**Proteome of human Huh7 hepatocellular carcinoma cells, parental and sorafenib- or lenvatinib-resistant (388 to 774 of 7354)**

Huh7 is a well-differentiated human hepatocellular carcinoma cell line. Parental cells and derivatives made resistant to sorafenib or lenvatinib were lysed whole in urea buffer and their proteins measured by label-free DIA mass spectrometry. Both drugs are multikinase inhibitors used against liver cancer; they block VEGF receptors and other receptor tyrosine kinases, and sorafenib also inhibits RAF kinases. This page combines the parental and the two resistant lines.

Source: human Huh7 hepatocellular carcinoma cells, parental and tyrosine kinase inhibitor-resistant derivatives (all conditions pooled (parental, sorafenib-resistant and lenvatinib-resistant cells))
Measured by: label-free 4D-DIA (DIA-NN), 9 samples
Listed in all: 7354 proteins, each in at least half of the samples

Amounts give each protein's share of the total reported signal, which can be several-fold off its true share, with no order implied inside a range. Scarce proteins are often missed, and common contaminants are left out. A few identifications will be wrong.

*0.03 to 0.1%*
A1CF [Q9NQ94]; ABCD3 [P28288]; ACAD9 [Q9H845]; ACADM [A0A7P0TB55]; ACADSB [P45954]; ACIN1 [Q9UKV3]; ACO2 [Q99798]; ACOT13 [Q9NPJ3]; ACOT9 [Q9Y305]; ACSL3 [O95573]; ACTC1/ACTA1 [P68032]; ACTR3 [P61158]; AGK [Q53H12]; AGPS [O00116]; AHCY [P23526]; AK2 [P54819].
AK3 [Q9UIJ7]; AK4 [P27144]; ALDH1B1 [P30837]; ALDH3A2 [P51648]; ANXA5 [P08758]; AP1B1 [Q10567]; AP2A1 [O95782]; AP2B1 [P63010]; APMAP [Q9HDC9]; APOE [P02649]; APOO [Q9BUR5]; ARF1 [A0A8V8TNZ5]; ARF5 [P84085]; ARID3A [Q99856]; ASAH1 [Q13510]; ASPH [Q12797].
ATAD3A [Q9NVI7]; ATAD3B [Q5T9A4]; ATP5F1D [P30049]; ATP5MK [Q96IX5]; ATP5PB [P24539]; ATP6V0A1 [Q93050]; BUB3 [O43684]; C3 [P01024]; CBX3 [Q13185]; CCAR2 [Q8N163]; CCT3 [P49368]; CCT4 [P50991]; CCT6A [P40227]; CCT7 [Q99832]; CCT8 [P50990]; CD46 [P15529].
CD47 [Q08722]; CD63 [P08962]; CDC5L [Q99459]; CEPT1 [Q9Y6K0]; CERS2 [Q96G23]; CFL1 [P23528]; CHCHD2 [Q9Y6H1]; CHCHD3 [Q9NX63]; CHD4 [Q14839]; CHMP2B [Q9UQN3]; CHORDC1 [Q9UHD1]; CLIC1 [O00299]; CLPTM1 [O96005]; CLPX [O76031]; CNPY2 [Q9Y2B0]; COA3 [Q9Y2R0].
COLGALT1 [Q8NBJ5]; COX7A2 [P14406]; CPD [O75976]; CPSF6 [Q16630]; CPSF7 [Q8N684]; CRYZ [Q08257]; CTNNA1 [P35221]; CTNNB1 [P35222]; CTNND1 [O60716]; CTSA [P10619]; CYCS [P99999]; DAD1 [P61803]; DAP3 [P51398]; DAZAP1 [Q96EP5]; DBN1 [D6R9W4]; DDX27 [Q96GQ7].
DDX39A [O00148]; DDX3X [O00571]; DDX49 [Q9Y6V7]; DDX50 [Q9BQ39]; DECR1 [Q16698]; DHCR7 [Q9UBM7]; DHX15 [O43143]; DNAJB11 [Q9UBS4]; DSTN [P60981]; DYNLL1 [P63167]; EBNA1BP2 [Q99848]; EBP [Q15125]; ECHDC3 [Q96DC8]; ECHS1 [P30084]; EEF1D [P29692]; EEF1E1 [O43324].
EFTUD2 [Q15029]; EGFR [P00533]; EIF2S1 [P05198]; EIF4A3 [P38919]; EMC1 [Q8N766]; EMD [P50402]; ENO3 [P13929]; EPCAM [P16422]; ERLIN1 [O75477]; ERO1A [Q96HE7]; ERP44 [Q9BS26]; EXOC7 [Q9UPT5]; F11R [Q9Y624]; FASN [P49327]; FGFR4 [P22455]; FLNA [P21333].
FLNC [Q14315]; FLOT1 [O75955]; FLOT2 [Q14254]; FNDC3B [Q53EP0]; FUBP1 [Q96AE4]; FUNDC2 [Q9BWH2]; G3BP1 [Q13283]; GBA1 [P04062]; GCDH [Q92947]; GCNT4 [Q9P109]; GCSH [P23434]; GFM1 [Q96RP9]; GGCX [P38435]; GHITM [Q9H3K2]; GLB1 [P16278]; GLS [O94925].
GLUD1 [P00367]; GNA11 [P29992]; GNL3 [Q9BVP2]; GNS [P15586]; GPD2 [P43304]; GRSF1 [Q12849]; GSR [P00390]; GSTK1 [Q9Y2Q3]; GSTO1 [P78417]; GTPBP4 [Q9BZE4]; H1-0 [P07305]; HACD3 [Q9P035]; HDGF [P51858]; HMGB1 [P09429]; HMGB2 [P26583]; HNRNPUL1 [Q9BUJ2].
HP1BP3 [Q5SSJ5]; HSD17B12 [Q53GQ0]; HSPA1A/HSPA1B [P0DMV8]; IARS1 [P41252]; IDH1 [O75874]; IDH3A [P50213]; IDH3B [O43837]; IGF2BP2 [Q9Y6M1]; ILF2 [Q12905]; IMMT [Q16891]; ITGA2 [P17301]; ITM2B [Q9Y287]; JAK1 [P23458]; JUP [P14923]; KARS1 [Q15046]; KPNB1 [Q14974].
LACTB [P83111]; LAMP2 [P13473]; LAP3 [P28838]; LMAN1 [P49257]; LMO7 [Q8WWI1]; LONP1 [P36776]; MACROH2A1 [A0A8I5KRC6]; MAGOH [P61326]; MANF [P55145]; MAOB [P27338]; MAP4 [P27816]; MISP [Q8IVT2]; MKI67 [P46013]; MLEC [Q14165]; MOGS [Q13724]; MRPL54 [Q6P161].
MRPS23 [Q9Y3D9]; MRPS6 [P82932]; MT-CO1 [P00395]; MTA2 [O94776]; MTCH2 [Q9Y6C9]; MTDH [Q86UE4]; MYDGF [Q969H8]; MYL9 [P24844]; NAPA [P54920]; NCLN [Q969V3]; NCSTN [Q92542]; NDUFA13 [Q9P0J0]; NDUFA5 [Q16718]; NDUFA8 [P51970]; NDUFB10 [O96000]; NDUFB3 [O43676].
NDUFB4 [O95168]; NDUFS1 [P28331]; NDUFS8 [O00217]; NES [P48681]; NEU1 [Q99519]; NIP7 [Q9Y221]; NOP2 [P46087]; NOP56 [O00567]; NOP58 [Q9Y2X3]; NPC2 [P61916]; NRAS [P01111]; NSA2 [O95478]; NUBPL [Q8TB37]; NUDT21 [O43809]; NUP93 [Q8N1F7]; OGDH [Q02218].
PABPC4 [Q13310]; PABPN1 [Q86U42]; PARK7 [Q99497]; PBXIP1 [Q96AQ6]; PCYOX1 [Q9UHG3]; PDE4DIP [Q5VU43]; PDHA1 [P08559]; PDHX [O00330]; PGAM1 [P18669]; PGAM5 [A0A994J4Y8]; PGK1 [P00558]; PHF12 [Q96QT6]; PLAA [Q9Y263]; PLEKHA5 [Q9HAU0]; PLOD2 [O00469]; PLOD3 [O60568].
PLXNB2 [O15031]; PMPCA [Q10713]; PMPCB [O75439]; PON2 [A0A0J9YXF2]; PPA2 [Q9H2U2]; PPIG [Q13427]; PPP1CA [P62136]; PRDX6 [P30041]; PREB [Q9HCU5]; PRMT1 [Q99873]; PRPF40A [A0A7N4I394]; PRPF8 [Q6P2Q9]; PSMA6 [P60900]; PSMA7 [O14818]; PTBP3 [O95758]; RAB14 [P61106].
RAB18 [Q9NP72]; RAB6A [P20340]; RAB9A [P51151]; RAC1 [P63000]; RANBP2 [P49792]; RBBP7 [Q16576]; RCC1 [P18754]; REEP5 [Q00765]; RHOG [P84095]; RNPS1 [Q15287]; RPL19 [P84098]; RPL23 [P62829]; RPL34 [P49207]; RPL35 [P42766]; RPL36 [Q9Y3U8]; RPL38 [P63173].
RPL8 [P62917]; RPL9 [P32969]; RPS17 [P08708]; RPS19 [P39019]; RPS23 [P62266]; RPS24 [P62847]; RPS28 [P62857]; RUVBL1 [Q9Y265]; RUVBL2 [Q9Y230]; S100A11 [P31949]; SAMM50 [Q9Y512]; SARNP [P82979]; SCARB1 [B7ZKQ9]; SCCPDH [Q8NBX0]; SCFD1 [Q8WVM8]; SDHA [P31040].
SEC13 [P55735]; SEC61A1 [P61619]; SEC61B [P60468]; SERINC3 [Q13530]; SERPINH1 [P50454]; SET [Q01105]; SF3A1 [Q15459]; SF3A2 [Q15428]; SF3B1 [O75533]; SF3B3 [Q15393]; SF3B5 [Q9BWJ5]; SFXN1 [Q9H9B4]; SLC12A2 [P55011]; SLC16A3 [O15427]; SLC25A13 [Q9UJS0]; SMARCA5 [O60264].
SNRNP200 [O75643]; SNRNP70 [P08621]; SNRPA [P09012]; SNRPA1 [P09661]; SNRPGP15/SNRPG [A8MWD9]; SON [P18583]; SPCS2 [Q15005]; SQSTM1 [Q13501]; SRP9 [P49458]; SRPRA [P08240]; SRPRB [Q9Y5M8]; SRRM2 [Q9UQ35]; SRSF2 [Q01130]; SSB [P05455]; STIP1 [P31948]; STRAP [Q9Y3F4].
STT3A [P46977]; STX7 [O15400]; SUPT16H [Q9Y5B9]; SYPL1 [Q16563]; TAPBP [O15533]; TCP1 [P17987]; TECR [Q9NZ01]; TFAM [Q00059]; TFG [Q92734]; THRAP3 [Q9Y2W1]; TIMM13 [Q9Y5L4]; TIMM50 [Q3ZCQ8]; TMCO1 [Q9UM00]; TMED10 [P49755]; TMED5 [Q9Y3A6]; TMED9 [Q9BVK6].
TMEM43 [Q9BTV4]; TMEM97 [Q5BJF2]; TMPO [P42166]; TMX1 [Q9H3N1]; TMX2 [Q9Y320]; TOMM70 [O94826]; TOP2A [P11388]; TRA2B [P62995]; TRMT10C [Q7L0Y3]; TSPAN8 [P19075]; TUBB2B [Q9BVA1]; U2AF1 [Q01081]; U2AF2 [P26368]; UGGT1 [Q9NYU2]; VAMP3 [Q15836]; VAT1 [Q99536].
VKORC1 [Q9BQB6]; WDR43 [Q15061]; YWHAB [P31946]; YWHAE [P62258]; YWHAQ [P27348].

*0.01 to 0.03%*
APEX1 [P27695]; ARPC4 [P59998]; CCDC47 [Q96A33]; CDC37 [Q16543]; CTSB [P07858]; CTTN [Q14247]; DSP [P15924]; ESYT1 [Q9BSJ8]; FAM3C [Q92520]; FKBP10 [Q96AY3]; FUBP3 [Q96I24]; GALNT1 [Q10472]; HEXB [P07686]; HLA-E [P13747]; HSDL2 [Q6YN16]; HYPK [Q9NX55]; MCCC2 [Q9HCC0]; MRPS10 [P82664]; MTFR1 [Q15390]; NADK2 [Q4G0N4].
NDUFA9 [Q16795]; NDUFAF2 [Q8N183]; NDUFS7 [O75251]; NUDC [Q9Y266]; OAT [P04181]; ORMDL2 [Q53FV1]; PKP2 [Q99959]; POLDIP2 [Q9Y2S7]; PRKAR2A [P13861]; PSMC2 [P35998]; PUF60 [Q9UHX1]; RAB35 [Q15286]; RACK1 [D6RHH4]; RAD23B [P54727]; RBM39 [Q14498]; RHOC [P08134]; SCO1 [O75880]; SEC62 [Q99442]; SNRPE [P62304]; ST13 [P50502].
TARDBP [Q13148]; TPR [P12270]; WDR18 [Q9BV38]; YIPF5 [Q969M3]; YWHAG [P61981]; YWHAH [Q04917].